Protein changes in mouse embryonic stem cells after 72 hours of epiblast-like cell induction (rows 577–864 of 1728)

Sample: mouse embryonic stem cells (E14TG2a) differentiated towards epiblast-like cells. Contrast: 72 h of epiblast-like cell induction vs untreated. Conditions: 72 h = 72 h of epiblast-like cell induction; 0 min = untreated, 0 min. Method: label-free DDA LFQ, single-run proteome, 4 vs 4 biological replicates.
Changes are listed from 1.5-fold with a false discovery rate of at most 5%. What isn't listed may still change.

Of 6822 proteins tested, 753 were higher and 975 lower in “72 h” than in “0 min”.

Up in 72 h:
- Tmco6, Transmembrane and coiled-coil domain-containing protein 6 — 2.4×, 4/4 agree, q=0.003
- Amfr, E3 ubiquitin-protein ligase AMFR — 2.4×, 4/4 agree, q=0.002
- Cep78, Centrosomal protein of 78 kDa — 2.4×, 4/4 agree, q=0.003
- Lrrfip1, Leucine-rich repeat flightless-interacting protein 1 — 2.4×, 4/4 agree, q=0.003
- Ldhc, L-lactate dehydrogenase C chain — 2.4×, 4/4 agree, q=0.01
- Telo2, Telomere length regulation protein TEL2 homolog — 2.4×, 4/4 agree, q=0.002
- Lgr4, Leucine-rich repeat-containing G-protein coupled receptor 4 — 2.4×, 4/4 agree, q=0.02
- Ddb2, DNA damage-binding protein 2 — 2.4×, 4/4 agree, q=0.003
- Akap9, A kinase anchor protein 9 — 2.4×, 4/4 agree, q=0.007
- Gne, Bifunctional UDP-N-acetylglucosamine 2-epimerase/N-acetylmannosamine kinase — 2.4×, 4/4 agree, q=0.0001
- Dnph1, 5-hydroxymethyl-dUMP N-hydrolase — 2.4×, 4/4 agree, q=0.006
- Ndufaf7, Protein arginine methyltransferase NDUFAF7, mitochondrial — 2.4×, 4/4 agree, q=0.001
- Nudt1, Oxidized purine nucleoside triphosphate hydrolase — 2.4×, 4/4 agree, q=0.0002
- Pias1, E3 SUMO-protein ligase PIAS1 — 2.4×, 4/4 agree, q=0.008
- Tomm7, Mitochondrial import receptor subunit TOM7 homolog — 2.4×, 4/4 agree, q=0.002
- Phf10, PHD finger protein 10 — 2.4×, 4/4 agree, q=0.0002
- Fam3c, Protein FAM3C — 2.4×, 4/4 agree, q=0.007
- Nxn, Nucleoredoxin — 2.4×, 4/4 agree, q=0.0004
- Clcn5, H(+)/Cl(-) exchange transporter 5 — 2.4×, 3/3 agree, q=0.01
- Pxdn, Peroxidasin homolog — 2.4×, 4/4 agree, q=0.01
- Abi2, Abl interactor 2 — 2.3×, 4/4 agree, q=0.0003
- Eif4g3, Eukaryotic translation initiation factor 4 gamma 3 — 2.3×, 4/4 agree, q=0.02
- Farp1, FERM, ARHGEF and pleckstrin domain-containing protein 1 — 2.3×, 4/4 agree, q=0.01
- Trim5, Tripartite motif-containing 5 — 2.3×, 4/4 agree, q=0.01
- Rap1gds1, Rap1 GTPase-GDP dissociation stimulator 1 — 2.3×, 4/4 agree, q=0.0001
- Mthfd2, Bifunctional methylenetetrahydrofolate dehydrogenase/cyclohydrolase, mitochondrial — 2.3×, 4/4 agree, q=2e-05
- Mkln1, Muskelin — 2.3×, 4/4 agree, q=0.002
- Ptbp2, Polypyrimidine tract-binding protein 2 — 2.3×, 4/4 agree, q=1e-05
- Cep131, Centrosomal protein of 131 kDa — 2.3×, 4/4 agree, q=0.005
- Kbtbd2, Kelch repeat and BTB domain-containing protein 2 — 2.3×, 4/4 agree, q=0.02
- Ntpcr, Cancer-related nucleoside-triphosphatase homolog — 2.3×, 4/4 agree, q=0.003
- Kif23, Kinesin-like protein KIF23 — 2.3×, 4/4 agree, q=0.0002
- Stx3, Syntaxin-3 — 2.3×, 4/4 agree, q=0.0003
- Map1a, Microtubule-associated protein 1A — 2.3×, 4/4 agree, q=0.0005
- Mycbp, c-Myc-binding protein — 2.3×, 4/4 agree, q=0.0002
- Hjurp, Holliday junction recognition protein — 2.3×, 4/4 agree, q=0.006
- Bnip1, Vesicle transport protein SEC20 — 2.3×, 4/4 agree, q=0.004
- Gclm, Glutamate--cysteine ligase regulatory subunit — 2.3×, 4/4 agree, q=8e-06
- Xpo7, Exportin-7 — 2.3×, 4/4 agree, q=8e-06
- Nmnat1, Nicotinamide/nicotinic acid mononucleotide adenylyltransferase 1 — 2.3×, 3/3 agree, q=0.03
- Map1b, Microtubule-associated protein 1B — 2.3×, 4/4 agree, q=8e-06
- Rabl6, Rab-like protein 6 — 2.3×, 4/4 agree, q=0.001
- Zfp36l2, mRNA decay activator protein ZFP36L2 — 2.3×, 4/4 agree, q=0.008
- Pten, Phosphatidylinositol 3,4,5-trisphosphate 3-phosphatase and dual-specificity protein phosphatase PTEN — 2.3×, 4/4 agree, q=0.0004
- Peg3, Paternally-expressed gene 3 protein — 2.3×, 4/4 agree, q=0.02
- Wipi2, WD repeat domain phosphoinositide-interacting protein 2 — 2.3×, 4/4 agree, q=0.0005
- Rassf7, Ras association domain-containing protein 7 — 2.3×, 3/3 agree, q=0.02
- Hsf1, Heat shock factor protein 1 — 2.3×, 4/4 agree, q=0.05
- Psmf1, Proteasome inhibitor PI31 subunit — 2.3×, 4/4 agree, q=0.002
- Ube2k, Ubiquitin-conjugating enzyme E2 K — 2.2×, 4/4 agree, q=3e-06
- H3c2, Histone H3.2 — 2.2×, 4/4 agree, q=0.04
- Mapre2, Microtubule-associated protein RP/EB family member 2 — 2.2×, 4/4 agree, q=0.0002
- Hip1r, Huntingtin-interacting protein 1-related protein — 2.2×, 4/4 agree, q=0.04
- Myl12a, Myosin, light chain 12A, regulatory, non-sarcomeric — 2.2×, 4/4 agree, q=0.04
- Anpep, Aminopeptidase N — 2.2×, 4/4 agree, q=0.02
- Ptp4a1, Protein tyrosine phosphatase type IVA 1 — 2.2×, 3/3 agree, q=0.03
- Senp8, Sentrin-specific protease 8 — 2.2×, 4/4 agree, q=0.002
- Znf496, Zinc finger protein 496 — 2.2×, 4/4 agree, q=0.009
- Gstt1, Glutathione S-transferase theta-1 — 2.2×, 4/4 agree, q=0.04
- Dhps, Deoxyhypusine synthase — 2.2×, 4/4 agree, q=0.0002
- Tcf7l1, Transcription factor 7-like 1 — 2.2×, 3/3 agree, q=0.04
- Hook1, Protein Hook homolog 1 — 2.2×, 4/4 agree, q=3e-05
- Klc2, Kinesin light chain — 2.2×, 4/4 agree, q=0.0004
- Map3k4, Mitogen-activated protein kinase kinase kinase 4 — 2.2×, 4/4 agree, q=5e-05
- Lpp, Lipoma-preferred partner homolog — 2.2×, 4/4 agree, q=0.0005
- Nmral1, NmrA-like family domain-containing protein 1 — 2.2×, 4/4 agree, q=1e-05
- Palm3, Paralemmin-3 — 2.2×, 4/4 agree, q=6e-05
- Ppp1r1a, Protein phosphatase 1 regulatory subunit 1A — 2.2×, 4/4 agree, q=0.0007
- Iap, IgE-binding protein — 2.2×, 3/3 agree, q=0.03
- Mcts2, Malignant T-cell-amplified sequence 2 — 2.2×, 4/4 agree, q=0.0002
- Slc3a2, Amino acid transporter heavy chain SLC3A2 — 2.2×, 4/4 agree, q=7e-06
- Acot2, Acyl-coenzyme A thioesterase 2, mitochondrial — 2.2×, 2/2 agree, q=0.01
- Bicd1, Protein bicaudal D homolog 1 — 2.2×, 3/3 agree, q=0.03
- Psat1, Phosphoserine aminotransferase — 2.2×, 4/4 agree, q=2e-05
- Trerf1, Transcriptional-regulating factor 1 — 2.2×, 4/4 agree, q=0.008
- Pycr2, Pyrroline-5-carboxylate reductase 2 — 2.1×, 4/4 agree, q=2e-05
- Nudt11/Nudt10, Diphosphoinositol polyphosphate phosphohydrolase 3-beta — 2.1×, 4/4 agree, q=0.02
- Dync2li1, Cytoplasmic dynein 2 light intermediate chain 1 — 2.1×, 4/4 agree, q=0.01
- Pgap1, GPI inositol-deacylase — 2.1×, 4/4 agree, q=0.0006
- E2f4, Transcription factor E2F4 — 2.1×, 4/4 agree, q=0.0001
- Grk6, G protein-coupled receptor kinase 6 — 2.1×, 4/4 agree, q=0.0002
- Znf512, Zinc finger protein 512 — 2.1×, 4/4 agree, q=6e-05
- F11r, Junctional adhesion molecule A — 2.1×, 4/4 agree, q=0.003
- Uhrf1, E3 ubiquitin-protein ligase UHRF1 — 2.1×, 4/4 agree, q=1e-05
- Cbx2, Chromobox protein homolog 2 — 2.1×, 4/4 agree, q=0.02
- Ipo8, Importin-8 — 2.1×, 4/4 agree, q=2e-05
- Cfap298, Cilia- and flagella-associated protein 298 — 2.1×, 4/4 agree, q=0.01
- Prmt3, Protein arginine N-methyltransferase 3 — 2.1×, 4/4 agree, q=2e-05
- Uchl1, Ubiquitin carboxyl-terminal hydrolase isozyme L1 — 2.1×, 4/4 agree, q=7e-06
- Abcg2, Broad substrate specificity ATP-binding cassette transporter ABCG2 — 2.1×, 4/4 agree, q=0.0001
- Znf511, Zinc finger protein 511 — 2.1×, 4/4 agree, q=0.03
- Pmvk, Phosphomevalonate kinase — 2.1×, 4/4 agree, q=4e-05
- Hmga1, High mobility group protein HMG-I/HMG-Y — 2.1×, 4/4 agree, q=0.01
- Ipo5, Importin-5 — 2.1×, 4/4 agree, q=1e-06
- Flna, Filamin-A — 2.1×, 4/4 agree, q=2e-06
- Lca5, Lebercilin — 2.1×, 2/2 agree, q=0.04
- Brd7, Bromodomain-containing protein 7 — 2.1×, 4/4 agree, q=0.0002
- Mvk, Mevalonate kinase — 2.1×, 4/4 agree, q=0.0008
- Tp53bp1, TP53-binding protein 1 — 2.1×, 4/4 agree, q=5e-06
- Cul4a, Cullin-4A — 2.1×, 4/4 agree, q=0.0003
- Plxna1, Plexin-A1 — 2.1×, 4/4 agree, q=4e-05
- Hmgcs1, Hydroxymethylglutaryl-CoA synthase, cytoplasmic — 2.1×, 4/4 agree, q=1e-05
- Thop1, Thimet oligopeptidase — 2.1×, 4/4 agree, q=1e-06
- Carm1, Histone-arginine methyltransferase CARM1 — 2×, 4/4 agree, q=7e-06
- Slc7a5, Large neutral amino acids transporter small subunit 1 — 2×, 4/4 agree, q=0.002
- Chlsn, Cholesin — 2×, 4/4 agree, q=0.0003
- Limk2, LIM domain kinase 2 — 2×, 4/4 agree, q=0.0005
- Hivep1, Zinc finger protein 40 — 2×, 3/3 agree, q=0.03
- Aasdhppt, L-aminoadipate-semialdehyde dehydrogenase-phosphopantetheinyl transferase — 2×, 4/4 agree, q=0.0005
- Ttc12, Tetratricopeptide repeat protein 12 — 2×, 4/4 agree, q=0.04
- Ampd2, AMP deaminase 2 — 2×, 4/4 agree, q=7e-05
- Rbm4, RNA-binding protein 4 — 2×, 4/4 agree, q=0.0008
- Ahdc1, Transcription factor Gibbin — 2×, 4/4 agree, q=0.0002
- Pdk1, [Pyruvate dehydrogenase (acetyl-transferring)] kinase isozyme 1, mitochondrial — 2×, 4/4 agree, q=0.0005
- Pcbd1, Pterin-4-alpha-carbinolamine dehydratase — 2×, 3/3 agree, q=0.02
- Ccnb2, G2/mitotic-specific cyclin-B2 — 2×, 4/4 agree, q=0.003
- Dcaf5, DDB1- and CUL4-associated factor 5 — 2×, 4/4 agree, q=0.02
- Fbxl18, F-box and leucine-rich repeat protein 18 — 2×, 4/4 agree, q=0.0007
- Lss, Lanosterol synthase — 2×, 4/4 agree, q=1e-05
- Ogfr, Opioid growth factor receptor — 2×, 4/4 agree, q=7e-05
- Rida, 2-iminobutanoate/2-iminopropanoate deaminase — 2×, 4/4 agree, q=0.0002
- Lrif1, Ligand-dependent nuclear receptor-interacting factor 1 — 2×, 2/2 agree, q=0.04
- Pck2, Phosphoenolpyruvate carboxykinase [GTP], mitochondrial — 2×, 4/4 agree, q=0.0004
- Cdc20, Cell division cycle protein 20 homolog — 2×, 4/4 agree, q=0.01
- Dusp9, Dual specificity protein phosphatase — 2×, 4/4 agree, q=0.002
- Tfe3, Transcription factor E3 — 2×, 4/4 agree, q=6e-05
- Nherf1, Na(+)/H(+) exchange regulatory cofactor NHE-RF1 — 2×, 4/4 agree, q=4e-06
- Fancd2, Fanconi anemia group D2 protein homolog — 2×, 4/4 agree, q=0.0006
- Mus81, Structure-specific endonuclease subunit MUS81 — 2×, 4/4 agree, q=0.005
- Cttnbp2nl, CTTNBP2 N-terminal-like protein — 2×, 4/4 agree, q=0.002
- Dync2i2, Cytoplasmic dynein 2 intermediate chain 2 — 2×, 4/4 agree, q=0.03
- Tubb6, Tubulin beta-6 chain — 2×, 4/4 agree, q=9e-05
- Atp1b3, Sodium/potassium-transporting ATPase subunit beta-3 — 2×, 4/4 agree, q=0.004
- Dpp9, Dipeptidyl peptidase 9 — 2×, 4/4 agree, q=0.002
- Vcl, Vinculin — 2×, 4/4 agree, q=5e-06
- Kctd3, BTB/POZ domain-containing protein KCTD3 — 2×, 4/4 agree, q=0.04
- Ube2t, Ubiquitin-conjugating enzyme E2 T — 2×, 4/4 agree, q=0.006
- Rere, Arginine-glutamic acid dipeptide repeats protein — 1.9×, 4/4 agree, q=0.04
- Hnrnph3, Heterogeneous nuclear ribonucleoprotein H3 — 1.9×, 4/4 agree, q=4e-05
- Sik3, Serine/threonine-protein kinase SIK3 — 1.9×, 4/4 agree, q=0.009
- Cchcr1, Coiled-coil alpha-helical rod protein 1 — 1.9×, 3/3 agree, q=0.05
- Ptk7, Inactive tyrosine-protein kinase 7 — 1.9×, 4/4 agree, q=0.002
- Znhit2, Zinc finger HIT domain-containing protein 2 — 1.9×, 4/4 agree, q=0.002
- Gtpbp6, Putative GTP-binding protein 6 — 1.9×, 4/4 agree, q=0.004

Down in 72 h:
- Sel1l, Protein sel-1 homolog 1 — 3×, 4/4 agree, q=0.0001
- Tubb2b, Tubulin beta-2B chain — 3×, 4/4 agree, q=6e-07
- Tns3, Tensin-3 — 3×, 4/4 agree, q=4e-05
- Lmo7, LIM domain only 7 — 3×, 4/4 agree, q=0.001
- Acaa2, 3-ketoacyl-CoA thiolase, mitochondrial — 3×, 4/4 agree, q=1e-06
- Npl, N-acetylneuraminate lyase — 3×, 3/3 agree, q=0.004
- Cox6b1, Cytochrome c oxidase subunit 6B1 — 3×, 4/4 agree, q=0.03
- Slc44a1, Choline transporter-like protein 1 — 3×, 4/4 agree, q=0.002
- Sod2, Superoxide dismutase [Mn], mitochondrial — 3×, 4/4 agree, q=4e-06
- Bin2, Bridging integrator 2 — 3×, 4/4 agree, q=0.001
- Zmym3, Zinc finger MYM-type protein 3 — 3×, 3/3 agree, q=0.0005
- Zfp978, Zinc finger protein 978 — 3×, 3/3 agree, q=0.02
- Mlec, Malectin — 2.9×, 4/4 agree, q=5e-06
- Tsc22d1, TSC22 domain family protein 1 — 2.9×, 4/4 agree, q=0.0002
- N4bp3, NEDD4-binding protein 3 — 2.9×, 4/4 agree, q=0.01
- Kiaa2013, Uncharacterized protein KIAA2013 — 2.9×, 4/4 agree, q=8e-05
- B4galt6, Beta-1,4-galactosyltransferase 6 — 2.9×, 3/3 agree, q=0.003
- Arhgef10l, Rho guanine nucleotide exchange factor 10-like protein — 2.9×, 4/4 agree, q=0.0002
- Eps8, Epidermal growth factor receptor kinase substrate 8 — 2.9×, 4/4 agree, q=0.0003
- Gabarapl2, Gamma-aminobutyric acid receptor-associated protein-like 2 — 2.9×, 4/4 agree, q=0.001
- Ifitm3, Interferon-induced transmembrane protein 3 — 2.9×, 4/4 agree, q=0.0001
- Atp6ap1, V-type proton ATPase subunit S1 — 2.9×, 4/4 agree, q=1e-05
- Bclaf3, BCLAF1 and THRAP3 family member 3 — 2.9×, 4/4 agree, q=9e-05
- Bag3, BAG family molecular chaperone regulator 3 — 2.9×, 4/4 agree, q=3e-06
- Fnip1, Folliculin-interacting protein 1 — 2.9×, 3/3 agree, q=0.03
- Sccpdh, Saccharopine dehydrogenase-like oxidoreductase — 2.9×, 4/4 agree, q=0.0002
- Septin8, Septin-8 — 2.8×, 4/4 agree, q=0.006
- Apmap, Adipocyte plasma membrane-associated protein — 2.8×, 4/4 agree, q=3e-05
- Lrr1, Leucine-rich repeat protein 1 — 2.8×, 4/4 agree, q=0.001
- Agpat2, 1-acyl-sn-glycerol-3-phosphate acyltransferase beta — 2.8×, 4/4 agree, q=0.0006
- Mtf2, Metal-response element-binding transcription factor 2 — 2.8×, 4/4 agree, q=4e-06
- Cltb, Clathrin light chain B — 2.8×, 4/4 agree, q=7e-05
- Erf, ETS domain-containing transcription factor ERF — 2.8×, 3/3 agree, q=0.002
- Uap1l1, UDP-N-acetylhexosamine pyrophosphorylase-like protein 1 — 2.8×, 4/4 agree, q=1e-05
- Itgav, Integrin alpha-V — 2.8×, 4/4 agree, q=0.0002
- Sri, Sorcin — 2.8×, 4/4 agree, q=0.003
- Zfp292, Zinc finger protein 292 — 2.8×, 4/4 agree, q=0.002
- B4galt1, Beta-1,4-galactosyltransferase 1 — 2.8×, 4/4 agree, q=0.001
- Slc29a1, Equilibrative nucleoside transporter 1 — 2.8×, 4/4 agree, q=0.0001
- Atp2b4, Plasma membrane calcium-transporting ATPase 4 — 2.8×, 3/3 agree, q=0.0007
- Zfp37, Zinc finger protein 37 — 2.8×, 3/3 agree, q=0.007
- Cyp4f16, Cytochrome P450 CYP4F16 — 2.8×, 4/4 agree, q=0.003
- Macroh2a2, Core histone macro-H2A.2 — 2.8×, 4/4 agree, q=2e-05
- Pex3, Peroxisomal biogenesis factor 3 — 2.8×, 4/4 agree, q=0.0001
- Decr2, Peroxisomal 2,4-dienoyl-CoA reductase [(3E)-enoyl-CoA-producing] — 2.8×, 4/4 agree, q=0.0004
- Nipsnap3b, Protein NipSnap homolog 3B — 2.8×, 4/4 agree, q=2e-05
- Wwox, WW domain-containing oxidoreductase — 2.8×, 2/2 agree, q=0.009
- Plscr1, Phospholipid scramblase 1 — 2.8×, 4/4 agree, q=0.001
- Mtss1, Protein MTSS 1 — 2.8×, 4/4 agree, q=1e-05
- Jup, Junction plakoglobin — 2.8×, 4/4 agree, q=6e-06
- Ckap4, Cytoskeleton-associated protein 4 — 2.8×, 4/4 agree, q=6e-07
- Nceh1, Neutral cholesterol ester hydrolase 1 — 2.8×, 4/4 agree, q=7e-05
- Glmp, Glycosylated lysosomal membrane protein — 2.8×, 4/4 agree, q=0.004
- Cradd, Death domain-containing protein CRADD — 2.7×, 2/2 agree, q=0.007
- Me1, NADP-dependent malic enzyme — 2.7×, 4/4 agree, q=6e-06
- Tcea3, Transcription elongation factor A protein 3 — 2.7×, 4/4 agree, q=1e-05
- Mvp, Major vault protein — 2.7×, 4/4 agree, q=0.0003
- Arih2, E3 ubiquitin-protein ligase ARIH2 — 2.7×, 4/4 agree, q=5e-05
- Prrc2b, Proline-rich coiled-coil 2B — 2.7×, 4/4 agree, q=6e-06
- Tmem14c, Transmembrane protein 14C — 2.7×, 2/2 agree, q=0.005
- Poglut1, Protein O-glucosyltransferase 1 — 2.7×, 4/4 agree, q=0.0003
- Cggbp1, CGG triplet repeat-binding protein 1 — 2.7×, 4/4 agree, q=0.0008
- Rbmxl2 — 2.7×, 4/4 agree, q=2e-06
- Chchd4, Mitochondrial intermembrane space import and assembly protein 40 — 2.7×, 4/4 agree, q=0.007
- Pdia5, Protein disulfide-isomerase A5 — 2.7×, 4/4 agree, q=8e-05
- Etv5, ETS translocation variant 5 — 2.7×, 4/4 agree, q=0.003
- Hexa, Beta-hexosaminidase subunit alpha — 2.7×, 4/4 agree, q=0.0002
- Kdm3b, Lysine-specific demethylase 3B — 2.7×, 4/4 agree, q=6e-07
- Q5EBG8, Uncharacterized protein C1orf50 homolog — 2.6×, 4/4 agree, q=8e-05
- Idh1, Isocitrate dehydrogenase [NADP] cytoplasmic — 2.6×, 4/4 agree, q=6e-08
- Gm14399, Predicted gene 14399 — 2.6×, 4/4 agree, q=0.003
- Zfp989, Zinc finger protein 989 — 2.6×, 4/4 agree, q=0.005
- Creld2, Protein disulfide isomerase Creld2 — 2.6×, 4/4 agree, q=0.05
- Man2b1, Lysosomal alpha-mannosidase — 2.6×, 4/4 agree, q=0.0008
- Gpx4, Phospholipid hydroperoxide glutathione peroxidase GPX4 — 2.6×, 4/4 agree, q=6e-07
- St14, Suppressor of tumorigenicity 14 protein homolog — 2.6×, 4/4 agree, q=0.02
- Gdpgp1, GDP-D-glucose phosphorylase 1 — 2.6×, 4/4 agree, q=3e-05
- Syce1, Synaptonemal complex central element protein 1 — 2.6×, 4/4 agree, q=0.001
- Mpp1, 55 kDa erythrocyte membrane protein — 2.6×, 4/4 agree, q=1e-05
- Lgmn, Legumain — 2.6×, 4/4 agree, q=0.0006
- Nptn, Neuroplastin — 2.6×, 4/4 agree, q=0.0003
- Acads, Short-chain specific acyl-CoA dehydrogenase, mitochondrial — 2.6×, 4/4 agree, q=4e-06
- Mcu, Calcium uniporter protein, mitochondrial — 2.6×, 4/4 agree, q=9e-05
- Ak1, Adenylate kinase isoenzyme 1 — 2.6×, 4/4 agree, q=2e-05
- Ifitm2, Interferon-induced transmembrane protein 2 — 2.6×, 4/4 agree, q=0.0004
- Tm7sf3, Transmembrane 7 superfamily member 3 — 2.6×, 4/4 agree, q=0.0005
- Bcat1, Branched-chain-amino-acid aminotransferase, cytosolic — 2.5×, 4/4 agree, q=8e-08
- Lcor, Ligand dependent nuclear receptor corepressor — 2.5×, 4/4 agree, q=0.03
- Lactb2, Endoribonuclease LACTB2 — 2.5×, 4/4 agree, q=3e-05
- Fbxo2, F-box only protein 2 — 2.5×, 4/4 agree, q=0.002
- Papss1, Bifunctional 3'-phosphoadenosine 5'-phosphosulfate synthase 1 — 2.5×, 4/4 agree, q=0.001
- Echdc2, Enoyl-CoA hydratase domain-containing protein 2, mitochondrial — 2.5×, 4/4 agree, q=1e-05
- Slc27a3, Long-chain fatty acid transport protein 3 — 2.5×, 3/3 agree, q=0.001
- Rnf213, E3 ubiquitin-protein ligase RNF213 — 2.5×, 4/4 agree, q=4e-06
- Exoc6b, Exocyst complex component 6B — 2.5×, 4/4 agree, q=0.01
- Macrod1, ADP-ribose glycohydrolase MACROD1 — 2.5×, 4/4 agree, q=0.02
- Mcee, Methylmalonyl-CoA epimerase, mitochondrial — 2.5×, 4/4 agree, q=0.002
- Aldh3a2, Aldehyde dehydrogenase family 3 member A2 — 2.5×, 4/4 agree, q=9e-06
- Atad2b, ATPase family, AAA domain containing 2B — 2.4×, 4/4 agree, q=5e-06
- Myo18a, Unconventional myosin-XVIIIa — 2.4×, 4/4 agree, q=6e-05
- Prep, Prolyl endopeptidase — 2.4×, 4/4 agree, q=8e-08
- Rex2, Reduced expression 2 — 2.4×, 3/3 agree, q=0.009
- Tmem19, Transmembrane protein 19 — 2.4×, 3/3 agree, q=0.001
- Sumf2, Inactive C-alpha-formylglycine-generating enzyme 2 — 2.4×, 4/4 agree, q=0.02
- Lipe, Hormone-sensitive lipase — 2.4×, 4/4 agree, q=0.04
- C130073F10Rik, RIKEN cDNA C130073F10 gene — 2.4×, 4/4 agree, q=0.02
- Ptbp3, Polypyrimidine tract-binding protein 3 — 2.4×, 4/4 agree, q=1e-05
- Klhl13, Kelch-like protein 13 — 2.4×, 3/3 agree, q=0.0009
- Ier3ip1, Immediate early response 3-interacting protein 1 — 2.4×, 4/4 agree, q=0.01
- Clcn2, Chloride channel protein 2 — 2.4×, 2/2 agree, q=0.009
- Smpd2, Sphingomyelin phosphodiesterase 2 — 2.4×, 4/4 agree, q=0.002
- Ttc39b, Tetratricopeptide repeat protein 39B — 2.4×, 4/4 agree, q=0.0002
- Casp7, Caspase-7 — 2.4×, 4/4 agree, q=0.001
- Gstm1, Glutathione S-transferase Mu 1 — 2.4×, 4/4 agree, q=4e-05
- Ptms, Parathymosin — 2.4×, 4/4 agree, q=0.0003
- Lnpep, Leucyl-cystinyl aminopeptidase — 2.4×, 4/4 agree, q=0.0007
- Srd5a3, Polyprenal reductase — 2.4×, 4/4 agree, q=0.002
- Dclk2, Serine/threonine-protein kinase DCLK2 — 2.4×, 4/4 agree, q=0.003
- Irf2bp2, Interferon regulatory factor 2-binding protein 2 — 2.4×, 4/4 agree, q=0.0004
- Prrc1, Protein PRRC1 — 2.4×, 4/4 agree, q=0.0002
- Akap1, A-kinase anchor protein 1, mitochondrial — 2.4×, 4/4 agree, q=3e-06
- Dpp7, Dipeptidyl peptidase 2 — 2.4×, 4/4 agree, q=0.0003
- Fkbp6, Inactive peptidyl-prolyl cis-trans isomerase FKBP6 — 2.4×, 4/4 agree, q=0.0009
- Hdhd5, Haloacid dehalogenase-like hydrolase domain-containing 5 — 2.4×, 4/4 agree, q=6e-05
- Nefm, Neurofilament medium polypeptide — 2.4×, 4/4 agree, q=0.0006
- Sntb2, Beta-2-syntrophin — 2.4×, 4/4 agree, q=0.005
- Tigar, Fructose-2,6-bisphosphatase TIGAR — 2.4×, 4/4 agree, q=2e-05
- Dgat1, Diacylglycerol O-acyltransferase 1 — 2.4×, 3/3 agree, q=0.004
- Colgalt1, Procollagen galactosyltransferase 1 — 2.4×, 4/4 agree, q=1e-05
- Ldhb, L-lactate dehydrogenase B chain — 2.4×, 4/4 agree, q=2e-06
- Eci2, Enoyl-CoA delta isomerase 2 — 2.3×, 4/4 agree, q=5e-05
- Ogfod3, 2-oxoglutarate and iron-dependent oxygenase domain-containing protein 3 — 2.3×, 3/3 agree, q=0.01
- Dock1, Dedicator of cytokinesis protein 1 — 2.3×, 4/4 agree, q=0.0003
- Fnbp1, Formin-binding protein 1 — 2.3×, 4/4 agree, q=0.0006
- Triap1, TP53-regulated inhibitor of apoptosis 1 — 2.3×, 4/4 agree, q=0.005
- Creld1, Protein disulfide isomerase Creld1 — 2.3×, 4/4 agree, q=0.01
- Klhl22, Kelch-like protein 22 — 2.3×, 4/4 agree, q=5e-05
- Tfeb, Transcription factor EB — 2.3×, 4/4 agree, q=0.02
- Twf1, Twinfilin-1 — 2.3×, 4/4 agree, q=8e-06
- Grsf1, G-rich sequence factor 1 — 2.3×, 4/4 agree, q=2e-05
- Snx18, Sorting nexin-18 — 2.3×, 4/4 agree, q=0.01
- Dhrs1, Dehydrogenase/reductase SDR family member 1 — 2.3×, 4/4 agree, q=0.02
- Kat6b, Histone acetyltransferase KAT6B — 2.3×, 4/4 agree, q=2e-05
- Pex1, Peroxisomal ATPase PEX1 — 2.3×, 4/4 agree, q=0.0002